# RNA-splicing ligase RtcB homolog (RTCB) in Oryctolagus cuniculus [G1SUU7]

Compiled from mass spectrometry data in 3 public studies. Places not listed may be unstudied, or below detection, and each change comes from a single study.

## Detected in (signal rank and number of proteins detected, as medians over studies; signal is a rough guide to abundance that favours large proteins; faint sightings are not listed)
- heart left ventricle — #500 of 4300 (1 study)
- liver (Oryctolagus cuniculus with Rabbit haemorrhagic disease virus) — #620 of 1200 (1 study)
- liver — #670 of 1100 (1 study)

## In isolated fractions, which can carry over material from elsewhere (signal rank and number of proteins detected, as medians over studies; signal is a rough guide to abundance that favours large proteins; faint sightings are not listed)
- brain, extracellular vesicles — #410 of 1600 (1 study)